Leaf proteins of wild rice Oryza australiensis after seven days of drought versus well-watered plants

Oryza australiensis is a perennial wild rice from northern Australia that naturally experiences an irregular water supply. Greenhouse-grown plants were held at 40% of soil field capacity for seven days and their leaves were compared with those of well-watered plants. The species is noted for maintaining leaf water status under drought better than cultivated rice.

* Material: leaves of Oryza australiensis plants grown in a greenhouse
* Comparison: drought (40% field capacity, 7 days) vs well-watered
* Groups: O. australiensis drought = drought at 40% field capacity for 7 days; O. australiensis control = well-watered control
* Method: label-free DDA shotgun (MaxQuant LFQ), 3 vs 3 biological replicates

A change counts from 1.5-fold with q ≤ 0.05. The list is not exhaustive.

Of 965 proteins compared, 1 was higher and none lower in “O. australiensis drought” than in “O. australiensis control”.

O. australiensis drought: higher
L-ascorbate peroxidase (A0A0E0KC91): 5.6x.

L-ascorbate peroxidase detoxifies hydrogen peroxide using ascorbate. A rise in this enzyme fits the oxidative stress that accompanies water deficit.